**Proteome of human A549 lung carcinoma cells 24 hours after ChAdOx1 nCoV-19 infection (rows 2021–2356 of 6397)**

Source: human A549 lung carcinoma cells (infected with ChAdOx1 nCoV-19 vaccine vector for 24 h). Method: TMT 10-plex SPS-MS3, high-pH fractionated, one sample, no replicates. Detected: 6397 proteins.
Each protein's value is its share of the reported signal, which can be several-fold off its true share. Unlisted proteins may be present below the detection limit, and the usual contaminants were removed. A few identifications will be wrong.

Gene name,Accession,Description,Amount (%)
PLPBP,O94903,Pyridoxal phosphate homeostasis protein,0.012
PRPSAP1,Q14558,Phosphoribosyl pyrophosphate synthase-associated protein 1,0.012
VPS33B,Q9H267,Vacuolar protein sorting-associated protein 33B,0.012
PEA15,Q15121,Astrocytic phosphoprotein PEA-15,0.012
GNS,P15586,N-acetylglucosamine-6-sulfatase,0.012
KRR1,Q13601,KRR1 small subunit processome component homolog,0.012
GTF3C5,Q9Y5Q8,General transcription factor 3C polypeptide 5,0.012
STUB1,Q9UNE7,E3 ubiquitin-protein ligase CHIP,0.012
DDX52,Q9Y2R4,Probable ATP-dependent RNA helicase DDX52,0.012
HMGN1,P05114,Non-histone chromosomal protein HMG-14,0.012
ERLIN1,O75477,Erlin-1,0.012
RPL37A,P61513,Large ribosomal subunit protein eL43,0.012
OSBPL8,Q9BZF1,Oxysterol-binding protein-related protein 8,0.012
STAMBP,O95630,STAM-binding protein,0.012
ZMPSTE24,O75844,CAAX prenyl protease 1 homolog,0.012
NDUFAF2,Q8N183,NADH dehydrogenase [ubiquinone] 1 alpha subcomplex assembly factor 2,0.012
OCIAD1,Q9NX40,OCIA domain-containing protein 1,0.012
TFB2M,Q9H5Q4,"Dimethyladenosine transferase 2, mitochondrial",0.012
BUD31,P41223,Protein BUD31 homolog,0.012
CPT2,P23786,"Carnitine O-palmitoyltransferase 2, mitochondrial",0.012
RAB21,Q9UL25,Ras-related protein Rab-21,0.012
VPS53,Q5VIR6,Vacuolar protein sorting-associated protein 53 homolog,0.012
HSBP1,O75506,Heat shock factor-binding protein 1,0.012
ATP1B3,P54709,Sodium/potassium-transporting ATPase subunit beta-3,0.012
WASF2,Q9Y6W5,Actin-binding protein WASF2,0.012
NBAS,A2RRP1,NBAS subunit of NRZ tethering complex,0.012
SAAL1,Q96ER3,Protein SAAL1,0.012
DMXL2,Q8TDJ6,DmX-like protein 2,0.012
BCAM,P50895,Basal cell adhesion molecule,0.012
EIF2D,P41214,Eukaryotic translation initiation factor 2D,0.012
ATP6V0A1,Q93050,V-type proton ATPase 116 kDa subunit a 1,0.012
SRSF10,O75494,Serine/arginine-rich splicing factor 10,0.012
MRPL38,Q96DV4,Large ribosomal subunit protein mL38,0.012
JMJD6,Q6NYC1,Bifunctional arginine demethylase and lysyl-hydroxylase JMJD6,0.012
NSUN5,Q96P11,28S rRNA (cytosine-C(5))-methyltransferase,0.012
CSTB,P04080,Cystatin-B,0.012
ARFGAP3,Q9NP61,ADP-ribosylation factor GTPase-activating protein 3,0.012
MCU,Q8NE86,"Calcium uniporter protein, mitochondrial",0.012
DHFR,P00374,Dihydrofolate reductase,0.012
CCDC25,Q86WR0,Coiled-coil domain-containing protein 25,0.012
PPP6R1,Q9UPN7,Serine/threonine-protein phosphatase 6 regulatory subunit 1,0.012
ECT2,Q9H8V3,Protein ECT2,0.012
PARVA,Q9NVD7,Alpha-parvin,0.012
QRICH1,Q2TAL8,Transcriptional regulator QRICH1,0.012
TRIP4,Q15650,Activating signal cointegrator 1,0.012
CRTAP,O75718,Cartilage-associated protein,0.012
USP3,Q9Y6I4,Ubiquitin carboxyl-terminal hydrolase 3,0.012
SLC2A1,P11166,"Solute carrier family 2, facilitated glucose transporter member 1",0.012
EDC3,Q96F86,Enhancer of mRNA-decapping protein 3,0.012
UTP18,Q9Y5J1,U3 small nucleolar RNA-associated protein 18 homolog,0.012
ERLEC1,Q96DZ1,Endoplasmic reticulum lectin 1,0.012
SHC1,P29353,SHC-transforming protein 1,0.012
ENSA,O43768,Alpha-endosulfine,0.012
NUP54,Q7Z3B4,Nucleoporin p54,0.012
CHLSN,Q9BRJ6,Protein cholesin,0.012
ILVBL,A1L0T0,2-hydroxyacyl-CoA lyase 2,0.012
CD2BP2,O95400,CD2 antigen cytoplasmic tail-binding protein 2,0.012
NENF,Q9UMX5,Neudesin,0.012
BUB1B,O60566,Mitotic checkpoint serine/threonine-protein kinase BUB1 beta,0.012
CTBP2,P56545,C-terminal-binding protein 2,0.012
MRPS23,Q9Y3D9,Small ribosomal subunit protein mS23,0.012
CD151,P48509,CD151 antigen,0.012
GRWD1,Q9BQ67,Glutamate-rich WD repeat-containing protein 1,0.012
ABRAXAS2,Q15018,BRISC complex subunit Abraxas 2,0.012
WASL,O00401,Actin nucleation-promoting factor WASL,0.012
ANAPC7,Q9UJX3,Anaphase-promoting complex subunit 7,0.012
DNAJC1,Q96KC8,DnaJ homolog subfamily C member 1,0.012
GET3,O43681,ATPase GET3,0.012
RFC2,P35250,Replication factor C subunit 2,0.012
MRPL15,Q9P015,Large ribosomal subunit protein uL15m,0.012
CC2D1A,Q6P1N0,Coiled-coil and C2 domain-containing protein 1A,0.012
NHERF2,Q15599,Na(+)/H(+) exchange regulatory cofactor NHE-RF2,0.012
KNOP1,Q1ED39,Lysine-rich nucleolar protein 1,0.012
DPF2,Q92785,Zinc finger protein ubi-d4,0.012
WTAP,Q15007,Pre-mRNA-splicing regulator WTAP,0.012
LSM2,Q9Y333,U6 snRNA-associated Sm-like protein LSm2,0.012
PRORP,O15091,Mitochondrial ribonuclease P catalytic subunit,0.012
NELFE,P18615,Negative elongation factor E,0.012
VAV2,P52735,Guanine nucleotide exchange factor VAV2,0.012
EXOSC2,Q13868,Exosome complex component RRP4,0.012
PPFIBP2,Q8ND30,Liprin-beta-2,0.012
PIGS,Q96S52,GPI-anchor transamidase component PIGS,0.012
PCCA,P05165,"Propionyl-CoA carboxylase alpha chain, mitochondrial",0.012
RABL6,Q3YEC7,Rab-like protein 6,0.012
NOP9,Q86U38,Nucleolar protein 9,0.012
PLCB3,Q01970,"1-phosphatidylinositol 4,5-bisphosphate phosphodiesterase beta-3",0.012
DDX49,Q9Y6V7,Probable ATP-dependent RNA helicase DDX49,0.012
GATAD2A,Q86YP4,Transcriptional repressor p66-alpha,0.012
SEPHS1,P49903,"Selenide, water dikinase 1",0.012
SENP3,Q9H4L4,Sentrin-specific protease 3,0.012
ATP6AP1,Q15904,V-type proton ATPase subunit S1,0.012
CWC22,Q9HCG8,Pre-mRNA-splicing factor CWC22 homolog,0.012
RTCA,O00442,RNA 3'-terminal phosphate cyclase,0.012
SDAD1,Q9NVU7,Protein SDA1 homolog,0.012
FAR1,Q8WVX9,Fatty acyl-CoA reductase 1,0.012
IFT74,Q96LB3,Intraflagellar transport protein 74 homolog,0.012
BCL2L2,Q92843,Bcl-2-like protein 2,0.012
ARHGAP18,Q8N392,Rho GTPase-activating protein 18,0.012
GABPA,Q06546,GA-binding protein alpha chain,0.012
MPDZ,O75970,Multiple PDZ domain protein,0.012
CRK,P46108,Adapter molecule crk,0.012
ELMO2,Q96JJ3,Engulfment and cell motility protein 2,0.012
SPRYD4,Q8WW59,SPRY domain-containing protein 4,0.012
PPP4R1,Q8TF05,Serine/threonine-protein phosphatase 4 regulatory subunit 1,0.012
SAMD4B,Q5PRF9,Protein Smaug homolog 2,0.011
NRBP1,Q9UHY1,Nuclear receptor-binding protein,0.011
TWF2,Q6IBS0,Twinfilin-2,0.011
CLPTM1L,Q96KA5,Lipid scramblase CLPTM1L,0.011
TIMM23,O14925,Mitochondrial import inner membrane translocase subunit Tim23,0.011
PLCG1,P19174,"1-phosphatidylinositol 4,5-bisphosphate phosphodiesterase gamma-1",0.011
LRP1,Q07954,Prolow-density lipoprotein receptor-related protein 1,0.011
SMARCE1,Q969G3,SWI/SNF-related matrix-associated actin-dependent regulator of chromatin subfamily E member 1,0.011
WDR62,O43379,WD repeat-containing protein 62,0.011
CC2D1B,Q5T0F9,Coiled-coil and C2 domain-containing protein 1B,0.011
CEP55,Q53EZ4,Centrosomal protein of 55 kDa,0.011
PRC1,O43663,Protein regulator of cytokinesis 1,0.011
SNAPIN,O95295,SNARE-associated protein Snapin,0.011
TRIM26,Q12899,Tripartite motif-containing protein 26,0.011
IQGAP3,Q86VI3,Ras GTPase-activating-like protein IQGAP3,0.011
UXT,Q9UBK9,Protein UXT,0.011
HPS3,Q969F9,BLOC-2 complex member HPS3,0.011
UNC93B1,Q9H1C4,Protein unc-93 homolog B1,0.011
ZNF326,Q5BKZ1,DBIRD complex subunit ZNF326,0.011
SNX3,O60493,Sorting nexin-3,0.011
MRPL4,Q9BYD3,Large ribosomal subunit protein uL4m,0.011
CLTB,P09497,Clathrin light chain B,0.011
SF3B4,Q15427,Splicing factor 3B subunit 4,0.011
ASAP1,Q9ULH1,"Arf-GAP with SH3 domain, ANK repeat and PH domain-containing protein 1",0.011
ERAP1,Q9NZ08,Endoplasmic reticulum aminopeptidase 1,0.011
MARCKSL1,P49006,MARCKS-related protein,0.011
SMAD2,Q15796,Mothers against decapentaplegic homolog 2,0.011
CAV2,P51636,Caveolin-2,0.011
PELO,Q9BRX2,Protein pelota homolog,0.011
PACS1,Q6VY07,Phosphofurin acidic cluster sorting protein 1,0.011
CRYBG3,Q68DQ2,Very large A-kinase anchor protein,0.011
KANK2,Q63ZY3,KN motif and ankyrin repeat domain-containing protein 2,0.011
IWS1,Q96ST2,Protein IWS1 homolog,0.011
FAM91A1,Q658Y4,Protein FAM91A1,0.011
POGZ,Q7Z3K3,Pogo transposable element with ZNF domain,0.011
ELOC,Q15369,Elongin-C,0.011
IDI1,Q13907,Isopentenyl-diphosphate Delta-isomerase 1,0.011
ZC2HC1A,Q96GY0,Zinc finger C2HC domain-containing protein 1A,0.011
NCBP3,Q53F19,Nuclear cap-binding protein subunit 3,0.011
POLDIP2,Q9Y2S7,Polymerase delta-interacting protein 2,0.011
CERT1,Q9Y5P4,Ceramide transfer protein,0.011
SRSF11,Q05519,Serine/arginine-rich splicing factor 11,0.011
NUDT9,Q9BW91,"ADP-ribose pyrophosphatase, mitochondrial",0.011
ACTL6A,O96019,Actin-like protein 6A,0.011
SPAG5,Q96R06,Sperm-associated antigen 5,0.011
CAMSAP1,Q5T5Y3,Calmodulin-regulated spectrin-associated protein 1,0.011
PHAX,Q9H814,Phosphorylated adapter RNA export protein,0.011
MRPL58,Q14197,Large ribosomal subunit protein mL62,0.011
PDLIM7,Q9NR12,PDZ and LIM domain protein 7,0.011
MRI1,Q9BV20,Methylthioribose-1-phosphate isomerase,0.011
AIFM2,Q9BRQ8,Ferroptosis suppressor protein 1,0.011
SNX17,Q15036,Sorting nexin-17,0.011
PREPL,Q4J6C6,Prolyl endopeptidase-like,0.011
XPC,Q01831,DNA repair protein complementing XP-C cells,0.011
MTHFS,P49914,5-formyltetrahydrofolate cyclo-ligase,0.011
IRGQ,Q8WZA9,Immunity-related GTPase family Q protein,0.011
UTP6,Q9NYH9,U3 small nucleolar RNA-associated protein 6 homolog,0.011
DDX50,Q9BQ39,ATP-dependent RNA helicase DDX50,0.011
NUP62,P37198,Nuclear pore glycoprotein p62,0.011
ATG16L1,Q676U5,Autophagy-related protein 16-1,0.011
FKBP8,Q14318,Peptidyl-prolyl cis-trans isomerase FKBP8,0.011
ZNG1B,Q8IUF1,Zinc-regulated GTPase metalloprotein activator 1B,0.011
MSH3,P20585,DNA mismatch repair protein Msh3,0.011
RUSF1,Q96GQ5,RUS family member 1,0.011
SPEN,Q96T58,Msx2-interacting protein,0.011
DDAH2,O95865,Putative hydrolase DDAH2,0.011
SCD,O00767,Stearoyl-CoA desaturase,0.011
NFKB1,P19838,Nuclear factor NF-kappa-B p105 subunit,0.011
POLR1B,Q9H9Y6,DNA-directed RNA polymerase I subunit RPA2,0.011
PGM3,O95394,Phosphoacetylglucosamine mutase,0.011
SCAMP3,O14828,Secretory carrier-associated membrane protein 3,0.011
APP,P05067,Amyloid-beta precursor protein,0.011
TCF25,Q9BQ70,Ribosome quality control complex subunit TCF25,0.011
SRI,P30626,Sorcin,0.011
PTPN2,P17706,Tyrosine-protein phosphatase non-receptor type 2,0.011
HCCS,P53701,Holocytochrome c-type synthase,0.011
UBE2K,P61086,Ubiquitin-conjugating enzyme E2 K,0.011
UBE3C,Q15386,Ubiquitin-protein ligase E3C,0.011
GTF2F2,P13984,General transcription factor IIF subunit 2,0.011
ACOX1,Q15067,Peroxisomal acyl-coenzyme A oxidase 1,0.011
ARFGAP2,Q8N6H7,ADP-ribosylation factor GTPase-activating protein 2,0.011
ADD2,P35612,Beta-adducin,0.011
SCCPDH,Q8NBX0,Saccharopine dehydrogenase-like oxidoreductase,0.011
STK10,O94804,Serine/threonine-protein kinase 10,0.011
OCIAD2,Q56VL3,OCIA domain-containing protein 2,0.011
SRP14,P37108,Signal recognition particle 14 kDa protein,0.011
COX5A,P20674,"Cytochrome c oxidase subunit 5A, mitochondrial",0.011
ELP2,Q6IA86,Elongator complex protein 2,0.011
CSNK1G3,Q9Y6M4,Casein kinase I isoform gamma-3,0.011
GPAT3,Q53EU6,Glycerol-3-phosphate acyltransferase 3,0.011
TTC4,O95801,Tetratricopeptide repeat protein 4,0.011
SNAP23,O00161,Synaptosomal-associated protein 23,0.011
STK38,Q15208,Serine/threonine-protein kinase 38,0.011
RAD18,Q9NS91,E3 ubiquitin-protein ligase RAD18,0.011
DHPS,P49366,Deoxyhypusine synthase,0.011
NPC1,O15118,NPC intracellular cholesterol transporter 1,0.011
LRRFIP2,Q9Y608,Leucine-rich repeat flightless-interacting protein 2,0.011
TSEN34,Q9BSV6,tRNA-splicing endonuclease subunit Sen34,0.011
FDFT1,P37268,Squalene synthase,0.011
POLE,Q07864,DNA polymerase epsilon catalytic subunit A,0.011
NUDCD3,Q8IVD9,NudC domain-containing protein 3,0.011
PHKA1,P46020,"Phosphorylase b kinase regulatory subunit alpha, skeletal muscle isoform",0.011
CHMP7,Q8WUX9,Charged multivesicular body protein 7,0.011
HS1BP3,Q53T59,HCLS1-binding protein 3,0.011
FAM107B,Q9H098,Protein FAM107B,0.011
RNF214,Q8ND24,RING finger protein 214,0.011
FMR1,Q06787,Fragile X messenger ribonucleoprotein 1,0.011
SPATA20,Q8TB22,Spermatogenesis-associated protein 20,0.011
ARID4B,Q4LE39,AT-rich interactive domain-containing protein 4B,0.011
ATE1,O95260,Arginyl-tRNA--protein transferase 1,0.011
PIGK,Q92643,GPI-anchor transamidase,0.011
RASAL2,Q9UJF2,Ras GTPase-activating protein nGAP,0.011
BRAT1,Q6PJG6,Integrator complex assembly factor BRAT1,0.011
NOL10,Q9BSC4,Nucleolar protein 10,0.011
ALDH4A1,P30038,"Delta-1-pyrroline-5-carboxylate dehydrogenase, mitochondrial",0.011
HAUS6,Q7Z4H7,HAUS augmin-like complex subunit 6,0.011
NBEAL2,Q6ZNJ1,Neurobeachin-like protein 2,0.011
TRIM33,Q9UPN9,E3 ubiquitin-protein ligase TRIM33,0.011
SUZ12,Q15022,Polycomb protein SUZ12,0.011
TFIP11,Q9UBB9,Tuftelin-interacting protein 11,0.011
UBQLN4,Q9NRR5,Ubiquilin-4,0.011
DDX10,Q13206,Probable ATP-dependent RNA helicase DDX10,0.011
CYP2S1,Q96SQ9,Cytochrome P450 2S1,0.011
CRIP1,P50238,Cysteine-rich protein 1,0.011
HPS6,Q86YV9,BLOC-2 complex member HPS6,0.011
SPECC1L,Q69YQ0,Cytospin-A,0.011
ARAF,P10398,Serine/threonine-protein kinase A-Raf,0.011
LEMD2,Q8NC56,LEM domain-containing protein 2,0.011
RAPH1,Q70E73,Ras-associated and pleckstrin homology domains-containing protein 1,0.011
QDPR,P09417,Dihydropteridine reductase,0.011
PTGS2,P35354,Prostaglandin G/H synthase 2,0.011
MED14,O60244,Mediator of RNA polymerase II transcription subunit 14,0.011
RBM22,Q9NW64,Pre-mRNA-splicing factor RBM22,0.011
TIPRL,O75663,TIP41-like protein,0.011
H1-10,Q92522,Histone H1.10,0.011
HSPA12A,O43301,Heat shock 70 kDa protein 12A,0.011
MYO15B,Q96JP2,Unconventional myosin-XVB,0.011
GCFC2,P16383,Intron Large complex component GCFC2,0.011
CHUK,O15111,Inhibitor of nuclear factor kappa-B kinase subunit alpha,0.011
RPL7L1,Q6DKI1,Ribosomal protein uL30-like,0.011
HRAS,P01112,GTPase HRas,0.011
LARP7,Q4G0J3,La-related protein 7,0.011
GTF2B,Q00403,Transcription initiation factor IIB,0.011
TXNDC12,O95881,Thioredoxin domain-containing protein 12,0.011
NFXL1,Q6ZNB6,NF-X1-type zinc finger protein NFXL1,0.011
ARPC1B,O15143,Actin-related protein 2/3 complex subunit 1B,0.011
TMEM245,Q9H330,Transmembrane protein 245,0.011
INTS13,Q9NVM9,Integrator complex subunit 13,0.011
XRCC1,P18887,DNA repair protein XRCC1,0.011
CYP51A1,Q16850,Lanosterol 14-alpha demethylase,0.011
HEXIM1,O94992,Protein HEXIM1,0.011
H1-0,P07305,Histone H1.0,0.011
YY1,P25490,Transcriptional repressor protein YY1,0.011
MLKL,Q8NB16,Mixed lineage kinase domain-like protein,0.011
URB1,O60287,Nucleolar pre-ribosomal-associated protein 1,0.011
UBFD1,O14562,Ubiquitin domain-containing protein UBFD1,0.011
ETFDH,Q16134,"Electron transfer flavoprotein-ubiquinone oxidoreductase, mitochondrial",0.011
ACAT2,Q9BWD1,"Acetyl-CoA acetyltransferase, cytosolic",0.011
TCEAL4,Q96EI5,Transcription elongation factor A protein-like 4,0.011
PSMF1,Q92530,Proteasome inhibitor PI31 subunit,0.011
IPO11,Q9UI26,Importin-11,0.011
TNPO2,O14787,Transportin-2,0.011
TBK1,Q9UHD2,Serine/threonine-protein kinase TBK1,0.011
NADK2,Q4G0N4,"NAD kinase 2, mitochondrial",0.011
TOR4A,Q9NXH8,Torsin-4A,0.011
DNAJC11,Q9NVH1,DnaJ homolog subfamily C member 11,0.011
PPP1R9B,Q96SB3,Neurabin-2,0.011
GALNT1,Q10472,Polypeptide N-acetylgalactosaminyltransferase 1,0.011
RALB,P11234,Ras-related protein Ral-B,0.011
SNRPA,P09012,U1 small nuclear ribonucleoprotein A,0.011
CCNT1,O60563,Cyclin-T1,0.011
PAIP1,Q9H074,Polyadenylate-binding protein-interacting protein 1,0.011
WAPL,Q7Z5K2,Wings apart-like protein homolog,0.011
HERC1,Q15751,Probable E3 ubiquitin-protein ligase HERC1,0.011
UBR7,Q8N806,Putative E3 ubiquitin-protein ligase UBR7,0.011
CASP8,Q14790,Caspase-8,0.011
MADD,Q8WXG6,MAP kinase-activating death domain protein,0.011
NAE1,Q13564,NEDD8-activating enzyme E1 regulatory subunit,0.01
MLPH,Q9BV36,Melanophilin,0.01
DUS2,Q9NX74,tRNA-dihydrouridine(20) synthase [NAD(P)+]-like,0.01
NCOA5,Q9HCD5,Nuclear receptor coactivator 5,0.01
VCAN,P13611,Versican core protein,0.01
FN3KRP,Q9HA64,Ketosamine-3-kinase,0.01
AVEN,Q9NQS1,Cell death regulator Aven,0.01
NDRG3,Q9UGV2,Protein NDRG3,0.01
FAHD2A,Q96GK7,"Oxaloacetate tautomerase FAHD2A, mitochondrial",0.01
SYNPO,Q8N3V7,Synaptopodin,0.01
ATG9A,Q7Z3C6,Autophagy-related protein 9A,0.01
BCAR1,P56945,Breast cancer anti-estrogen resistance protein 1,0.01
MAP7D1,Q3KQU3,MAP7 domain-containing protein 1,0.01
SYNM,O15061,Synemin,0.01
MAP3K20,Q9NYL2,Mitogen-activated protein kinase kinase kinase 20,0.01
RCOR1,Q9UKL0,REST corepressor 1,0.01
GPCPD1,Q9NPB8,Glycerophosphocholine phosphodiesterase GPCPD1,0.01
UBAP1,Q9NZ09,Ubiquitin-associated protein 1,0.01
ARHGAP21,Q5T5U3,Rho GTPase-activating protein 21,0.01
GMDS,O60547,"GDP-mannose 4,6 dehydratase",0.01
TCAF1,Q9Y4C2,TRPM8 channel-associated factor 1,0.01
MAN2A1,Q16706,Alpha-mannosidase 2,0.01
ARMC6,Q6NXE6,Armadillo repeat-containing protein 6,0.01
USP19,O94966,Ubiquitin carboxyl-terminal hydrolase 19,0.01
CD46,P15529,Membrane cofactor protein,0.01
CDC16,Q13042,Cell division cycle protein 16 homolog,0.01
HEBP1,Q9NRV9,Heme-binding protein 1,0.01
CYC1,P08574,"Cytochrome c1, heme protein, mitochondrial",0.01
METAP1,P53582,Methionine aminopeptidase 1,0.01
RP2,O75695,Protein XRP2,0.01
UBA5,Q9GZZ9,Ubiquitin-like modifier-activating enzyme 5,0.01
THOC3,Q96J01,THO complex subunit 3,0.01
PNPLA6,Q8IY17,Patatin-like phospholipase domain-containing protein 6,0.01
VPS37A,Q8NEZ2,Vacuolar protein sorting-associated protein 37A,0.01
ATP5ME,P56385,"ATP synthase F(0) complex subunit e, mitochondrial",0.01
AKR7A2,O43488,Aflatoxin B1 aldehyde reductase member 2,0.01
RAB34,Q9BZG1,Ras-related protein Rab-34,0.01
GOLM2,Q6P4E1,Protein GOLM2,0.01
COX6C,P09669,Cytochrome c oxidase subunit 6C,0.01
PLCH1,Q4KWH8,"1-phosphatidylinositol 4,5-bisphosphate phosphodiesterase eta-1",0.01
TARS2,Q9BW92,"Threonine--tRNA ligase, mitochondrial",0.01
XRCC4,Q13426,DNA repair protein XRCC4,0.01
SLC30A1,Q9Y6M5,Proton-coupled zinc antiporter SLC30A1,0.01
BRD3,Q15059,Bromodomain-containing protein 3,0.01
COX7A2L,O14548,"Cytochrome c oxidase subunit 7A2-like, mitochondrial",0.01
ORC5,O43913,Origin recognition complex subunit 5,0.01
PREB,Q9HCU5,Guanine nucleotide-exchange factor SEC12,0.01
PRRC1,Q96M27,Protein PRRC1,0.01
CAPG,P40121,Macrophage-capping protein,0.01
VTA1,Q9NP79,Vacuolar protein sorting-associated protein VTA1 homolog,0.01
RBM15,Q96T37,RNA-binding protein 15,0.01
SLC7A11,Q9UPY5,Cystine/glutamate transporter,0.01
FNBP4,Q8N3X1,Formin-binding protein 4,0.01
FIP1L1,Q6UN15,Pre-mRNA 3'-end-processing factor FIP1,0.01
MRPL24,Q96A35,Large ribosomal subunit protein uL24m,0.01